Coiled-coil alpha-helical rod protein 1 (CCHCR1) in Homo sapiens [Q8TD31]

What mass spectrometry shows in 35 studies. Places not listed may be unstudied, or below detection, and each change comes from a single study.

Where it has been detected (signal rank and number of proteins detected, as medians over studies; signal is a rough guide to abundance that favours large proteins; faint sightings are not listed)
* Huh7 cells | no. 4300 of 11000 (1 study)
* MDA-MB-231 cells | no. 3800 of 8000 (2 studies, 2100 to 5600)
* NCI-H2030 cells | no. 4100 of 7900 (1 study)
* germinal vesicle oocytes | no. 3600 of 6000 (1 study)
* 1321N1 cells | no. 4800 of 11000 (1 study)
* 2-cell embryo | no. 3600 of 6100 (1 study)
* 22Rv1 cells | no. 4200 of 7300 (1 study)
* Jurkat cells | no. 4300 of 7600 (2 studies, 4200 to 4400)
* A431 cells | no. 4400 of 7900 (1 study)
* K562 cells | no. 4600 of 7200 (2 studies, 4300 to 4800)
* COR-L24 cells | no. 5000 of 8500 (1 study)
* HEK293 cells | no. 5300 of 9200 (3 studies, 3600 to 6200)
* MD55A3 cells | no. 5100 of 7700 (1 study)
* D283 Med cells | no. 5800 of 9600 (1 study)
* HT-1080 cells | no. 5900 of 8900 (1 study)
* MDA-MB-468 cells | no. 6700 of 11000 (1 study)
* LS180 cells | no. 7000 of 11000 (1 study)
* prostate cancer cells | no. 6700 of 9600 (1 study)

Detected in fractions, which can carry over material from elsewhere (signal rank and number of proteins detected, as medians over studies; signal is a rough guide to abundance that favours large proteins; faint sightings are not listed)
* KE-37 cells, centrosomes | no. 650 of 3000 (1 study)

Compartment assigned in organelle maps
* mitochondrion (UniProt gives cytoplasm and nucleus) | NCI-H1568 cells
* centrosome | HEK293 cells

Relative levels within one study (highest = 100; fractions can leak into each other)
* MDA-MB-468 cells 100, HCC1937 cells 88, BT-549 cells 83, MDA-MB-231 cells 80, down to SUM185PE cells 32

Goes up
* MLN4924 (2 µM, 24 h) vs DMSO, in human HEK293T cells: 1.5× (n=3)
* chronic heat stress 39 °C for 4 days vs 37 °C, wild type, in human HEK293T cells: 1.9× (n=3)
* MG132 vs DMSO in complete medium, in human HEK293T cells: 3.4× (n=4)
* MG132 vs DMSO in cysteine-free medium, in human HEK293T cells: 3.1× (n=4)
* 8 uM Bortezomib (4 h) vs untreated, proliferative cells, in human IMR90 lung fibroblasts: 1.7× (n=4)
* 8 uM Bortezomib (4 h) vs untreated, senescent cells, in human IMR90 lung fibroblasts: 1.7× (n=4)
* day 17 of differentiation vs day 0, in human induced pluripotent stem cells differentiated into keratinocytes in culture: 1.7× (n=5)
* 5 uM brequinar (24 h) vs DMSO, in human PaTu-8902 pancreatic cancer cells: 1.7× (n=3)
* temozolomide for 3 days vs untreated, in human U251 glioblastoma cells under continuous temozolomide treatment: 2× (n=5)

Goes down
* SARS-CoV-2 infection (24 h) vs mock, in human Calu-3 cells: 1.7× (n=3)
* narciclasine (24 h) vs DMSO, in human HMC3 microglial cells: 1.5× (n=3)
* DMAG-17 (3 days) vs untreated, in proliferative early-passage human IMR90 lung fibroblasts: 1.7× (n=3)
* day 4 vs day 0 of neuronal differentiation, in H9 human embryonic stem cells differentiating into induced neurons by NGN2 induction: 1.7× (n=2)
* day 6 vs day 0 of neuronal differentiation, in H9 human embryonic stem cells differentiating into induced neurons by NGN2 induction: 1.6× (n=2)
* day 8 vs day 0 of neuronal differentiation, in H9 human embryonic stem cells differentiating into induced neurons by NGN2 induction: 1.5× (n=2)
* day 10 vs day 0 of neuronal differentiation, in H9 human embryonic stem cells differentiating into induced neurons by NGN2 induction: 1.7× (n=2)
* day 12 vs day 0 of neuronal differentiation, in H9 human embryonic stem cells differentiating into induced neurons by NGN2 induction: 1.6× (n=2)
* palbociclib (24 h) vs DMSO, in human MM.1S multiple myeloma cells: 1.9× (n=2)
* E14 (1 µM, 18 h) vs DMSO, in human MM.1S multiple myeloma cells: 2.3× (n=4)
* IFN-γ (48 h) vs no IFN-γ, both with negative control siRNA, in human NCI-H1944 lung adenocarcinoma cells: 1.4× (n=3)
* IFN-γ (48 h) vs no IFN-γ, both with PTP4A1 siRNA, in human NCI-H1944 lung adenocarcinoma cells: 1.3× (n=3)
* doxycycline-induced CDS2 knockout vs DMSO vehicle, in human OMM2.5 uveal melanoma cells expressing Cas9 with a doxycycline-inducible CDS2 sgRNA: 1.5× (n=3)

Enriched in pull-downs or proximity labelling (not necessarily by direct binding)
* APEX2-ULK1 vs APEX2 alone, both with non-targeting siRNA, in APEX2 proximity-labelling streptavidin pull-downs from human HEK293 Flp-In T-REx cells: 4× (n=3)
* APEX2-ULK1 vs APEX2 alone, both with FIP200 siRNA, in APEX2 proximity-labelling streptavidin pull-downs from human HEK293 Flp-In T-REx cells: 2.6× (n=3)
* wild-type ZFP36L1-APEX2 pull-down vs GFP-APEX2 control, in streptavidin pull-downs of APEX2-labelled proteins from human HEK293T cells expressing APEX2 fusion constructs: 2.4× (n=3)
* APEX2-ULK1 wild type vs APEX2 alone, both tethered to mitochondria, in APEX2 proximity-labelling streptavidin pull-downs from human U2OS Flp-In T-REx cells expressing mitochondria-anchored FRB-FIS1: 5× (n=3)